# Sec1 family domain containing 2 (SCFD2) in Bos taurus [A0JN38]

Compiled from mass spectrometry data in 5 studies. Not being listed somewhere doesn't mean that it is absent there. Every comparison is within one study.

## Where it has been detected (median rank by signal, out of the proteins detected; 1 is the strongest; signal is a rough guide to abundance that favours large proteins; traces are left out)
granulosa cells; rank 1800 of 4100 (1 study)
myoblasts; rank 2000 of 4800 (1 study)
kidney; rank 2500 of 5200 (1 study)
anterior pituitary; rank 2100 of 3800 (1 study)
arcuate nucleus; rank 2700 of 4300 (1 study)